== Homo sapiens CBWD2, COBW domain-containing protein 1 [C9JGY1] ==

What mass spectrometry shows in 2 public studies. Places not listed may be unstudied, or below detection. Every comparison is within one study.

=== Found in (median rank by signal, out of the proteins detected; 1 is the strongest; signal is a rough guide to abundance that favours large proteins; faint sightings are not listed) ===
• osteosarcoma cells; #4700 of 7100 (1 study)
• osteoblasts; #4800 of 7100 (1 study)
• bone marrow mesenchymal stem cells; #4800 of 7100 (1 study)

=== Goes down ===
• day 7 of differentiation vs day 0 iPSCs, in human Ff-I01 iPSCs differentiated into hepatocyte-like cells in 2D culture: 2× (n=3)
• day 9 of differentiation vs day 0 iPSCs, in human Ff-I01 iPSCs differentiated into hepatocyte-like cells in 2D culture: 2.5× (n=3)
• day 11 of differentiation vs day 0 iPSCs, in human Ff-I01 iPSCs differentiated into hepatocyte-like cells in 2D culture: 2.6× (n=3)
• day 13 of differentiation vs day 0 iPSCs, in human Ff-I01 iPSCs differentiated into hepatocyte-like cells in 2D culture: 3.2× (n=3); this study has 2 more such comparisons